## MYND-type domain-containing protein (set-30) in Caenorhabditis elegans [Q23084]

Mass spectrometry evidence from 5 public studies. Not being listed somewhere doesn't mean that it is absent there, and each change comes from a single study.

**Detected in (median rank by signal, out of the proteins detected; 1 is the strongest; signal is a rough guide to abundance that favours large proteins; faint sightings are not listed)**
- young adult; rank 2800 of 4900 (1 study)
- whole animal; rank 2900 of 5000 (3 studies, 2700 to 3500)

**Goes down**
- day 6 vs day 0, wild type — insoluble protein aggregates from Caenorhabditis elegans — quantified only in wt D0 (n=3)